**TMEM258 – Dolichyl-diphosphooligosaccharide--protein glycosyltransferase subunit TMEM258, Homo sapiens [P61165]**

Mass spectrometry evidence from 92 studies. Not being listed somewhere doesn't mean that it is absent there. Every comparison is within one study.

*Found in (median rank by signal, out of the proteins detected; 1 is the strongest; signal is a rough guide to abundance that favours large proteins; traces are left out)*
• intestine  rank 320 of 2600 (1 study)
• HK-2 cells  rank 620 of 4600 (2 studies, 260 to 980)
• HCCLM3 cells  rank 850 of 5800 (1 study)
• iPSC-derived midbrain dopaminergic neurons  rank 1300 of 6800 (2 studies, 960 to 1500)
• lung adenocarcinoma cells  rank 1300 of 7100 (2 studies, 1100 to 1500)
• neural stem cells  rank 1600 of 8400 (2 studies, 1100 to 2100)
• hepatic stellate cells  rank 1600 of 6400 (1 study)
• primary hepatocytes  rank 1500 of 5400 (2 studies, 1200 to 1800)
• hepatocytes  rank 1400 of 4500 (5 studies, 720 to 2000)
• HT-29 cells  rank 2000 of 9400 (2 studies, 1900 to 2100)
• CD4+ T cells  rank 2100 of 7700 (2 studies, 1100 to 3000)
• MV4-11 cells  rank 2200 of 8100 (2 studies, 1900 to 2500)
• fibroblasts  rank 1700 of 4700 (2 studies, 1300 to 2100)
• CD8+ T cell clones  rank 1300 of 2800 (1 study)
• liver  rank 1700 of 4600 (5 studies, 990 to 2500)
• AGS cells  rank 1800 of 5200 (2 studies, 1800 to 1900)
• DLD-1 cells  rank 2400 of 8900 (3 studies, 1800 to 3600)
• skin fibroblasts  rank 2300 of 6700 (2 studies, 2100 to 2600)
• bile duct  rank 2000 of 4600 (1 study)
• hepatocyte spheroids  rank 1800 of 3700 (1 study)
• liver sinusoidal endothelial cells  rank 2500 of 6800 (1 study)
• lung tumor  rank 2500 of 6800 (2 studies, 1900 to 3100)
• sperm  rank 2200 of 5000 (4 studies, 980 to 2200)
• bone marrow mesenchymal stromal cells  rank 2100 of 4800 (2 studies, 1400 to 2900)
• 22Rv1 cells  rank 2700 of 6300 (2 studies, 2500 to 2800)
• umbilical vein endothelial cells  rank 2600 of 5600 (2 studies, 2600 to 2700)
• iPSC-derived astrocytes  rank 3000 of 6900 (3 studies, 2900 to 4700)
• K562 cells  rank 3200 of 7300 (4 studies, 940 to 3900)
• synovial fibroblasts  rank 3000 of 6000 (1 study)
• MUTZ-3 cells  rank 2600 of 4200 (1 study)
• MIA PaCa-2 cells  rank 3900 of 8600 (1 study)
• IMR-90 cells  rank 3800 of 7500 (1 study)
• MDA-MB-231 cells  rank 4300 of 9300 (3 studies, 1800 to 5100)
• lung  rank 4100 of 8300 (2 studies, 2200 to 5900)
• SW1463 cells  rank 4200 of 8600 (1 study)
• MCF10A cells  rank 3900 of 7400 (3 studies, 1900 to 4700)
• embryonic stem cells  rank 3800 of 6900 (1 study)
• LM3 cells  rank 3300 of 5300 (1 study)
• BJ-5ta cells  rank 3800 of 6400 (1 study)
• PANC-1 cells  rank 4300 of 7600 (2 studies, 3100 to 5500)
• cholangiocytes  rank 5000 of 7500 (1 study)
• lymphoma cell lines  rank 6400 of 9100 (1 study)

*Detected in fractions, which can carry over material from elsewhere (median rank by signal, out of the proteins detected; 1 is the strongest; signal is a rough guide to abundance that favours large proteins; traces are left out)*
• myeloma plasma cells, cell surface  rank 44 of 2000 (1 study)
• CD138+ myeloma plasma cells, cell surface  rank 57 of 330 (1 study)
• NLF cells, plasma membrane  rank 260 of 4300 (1 study)
• NB-EBC1 cells, plasma membrane  rank 380 of 5000 (1 study)
• NGP cells, plasma membrane  rank 520 of 5500 (1 study)
• SH-SY5Y cells, plasma membrane  rank 510 of 4600 (1 study)
• neuroblastoma xenograft, plasma membrane  rank 560 of 4300 (1 study)
• Kelly cells, plasma membrane  rank 580 of 3400 (1 study)
• IMR-5 cells, plasma membrane  rank 680 of 4500 (1 study)
• Caco-2 cells, membranes  rank 520 of 2600 (1 study)
• SK-N-BE(2)-C cells, plasma membrane  rank 740 of 4900 (1 study)
• MRC-5 cells, membranes  rank 600 of 2800 (1 study)
• SK-N-AS cells, plasma membrane  rank 840 of 4400 (1 study)
• rhabdomyosarcoma cells, membranes  rank 790 of 3300 (1 study)
• myoblasts, membranes  rank 760 of 3000 (1 study)
• engineered vascular tissue, soluble extract  rank 1500 of 8100 (1 study)
• NBL-S cells, plasma membrane  rank 1500 of 4800 (1 study)

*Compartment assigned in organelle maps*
• mitochondrial membrane (UniProt gives membrane and endoplasmic reticulum)  HCC827 cells
• endoplasmic reticulum  HEK293 cells

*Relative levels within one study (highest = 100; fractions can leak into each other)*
• MCF7 cells 100, HCC1569 cells 88, HCC70 cells 87, HCC1937 cells 82, down to SK-BR-3 cells 53
• Jurkat cells 100, BE-13 cells 62, COG-LL-332h cells 56, MOLT-16 cells 53, down to ALL-PO cells 23
• Caco-2 cells membranes 100, SK-BR-3 cells membranes 47, PNT2 cells membranes 35
• Huh7 cells 100, SNU-387 cells 84, PLC/PRF/5 cells 78, Hep3B cells 73, down to PH5CH hepatocytes 39
• Huh7 cells 100, SNU-387 cells 84, PLC/PRF/5 cells 79, Hep3B cells 74, down to PH5CH-LTm cells 28
• NOMO-1 cells 100, MOLM-16 cells 54, K562 cells 39
• fractions of MDA-MB-231 cells: motile vesicles 100, blebbisomes 54, large extracellular vesicles 44, small extracellular vesicles 2

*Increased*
• osteogenic induction for 14 days vs growth medium (day 0), mock control cells, in human ASC/TERT1 adipose-derived mesenchymal stem cells carrying an empty vector: 2.8x (n=3)
• adipogenic differentiation (14 days) vs undifferentiated, in human bone marrow-derived mesenchymal stromal cells expanded in culture: 1.8x (n=5)
• gefitinib-resistant HCC827/GR vs parental HCC827, in human HCC827 lung adenocarcinoma cells: 2.5x (n=3)
• chronic heat stress 39 °C for 4 days vs 37 °C, wild type, in human HEK293T cells: 2.5x (n=3)
• chronic heat stress 39 °C for 4 days vs 37 °C, Hsp90α knockout, in human HEK293T cells: 2.9x (n=3)
• chronic heat stress 39 °C for 4 days vs 37 °C, Hsp90β knockout, in human HEK293T cells: 5.5x (n=3)
• day 7 of differentiation vs day 0 iPSCs, in human Ff-I01 iPSCs differentiated into hepatocyte-like cells in 2D culture: 2.9x (n=3)
• day 9 of differentiation vs day 0 iPSCs, in human Ff-I01 iPSCs differentiated into hepatocyte-like cells in 2D culture: 2.7x (n=3)
• day 11 of differentiation vs day 0 iPSCs, in human Ff-I01 iPSCs differentiated into hepatocyte-like cells in 2D culture: 3.2x (n=3)
• day 13 of differentiation vs day 0 iPSCs, in human Ff-I01 iPSCs differentiated into hepatocyte-like cells in 2D culture: 3.4x (n=3)
• day 21 of differentiation vs day 0 iPSCs, in human Ff-I01 iPSCs differentiated into hepatocyte-like cells in 2D culture: 5.2x (n=3)
• activation for 6 h vs unstimulated, in human Jurkat T cells: 2.2x (n=3)
• activation for 18 h vs unstimulated, in human Jurkat T cells: 2.6x (n=3)
• ERAP1 inhibitor compound 3 (10 µM, 6 days) vs DMSO control, in human THP-1 leukemia cells: 1.7x (n=3)
• 2-bromopalmitate vs DMSO vehicle, in PMA-differentiated human THP-1 macrophages stimulated with LPS and IFNγ for 3 h: 2.4x (n=3)

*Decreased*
• DOT1L inhibitor plus EZH2 inhibitor vs DMSO, in human OCI-Ly18 diffuse large B cell lymphoma cells: 1.7x (n=4)
• radioresistant OE33R vs parental radiosensitive OE33P, in human OE33 oesophageal adenocarcinoma cells: 1.8x (n=4)
• retinoic acid then retinoic acid plus TPA in 3% FBS for 6 days vs undifferentiated, in human SH-SY5Y neuroblastoma cells: 2.7x (n=3)

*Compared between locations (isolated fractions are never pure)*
• HepG2 cells vs PH5CH hepatocytes, in Homo sapiens: 1.7x higher (n=3)
• liver sinusoidal endothelial cells vs hepatocytes, in Homo sapiens: 2.6x lower (n=3)
• MoVes vs small EVs, in extracellular vesicles from human MDA-MB-231 breast cancer cells: 51x higher (n=3)
• nucleus vs cytosol, in human neural stem cells: 1.8x higher (n=4)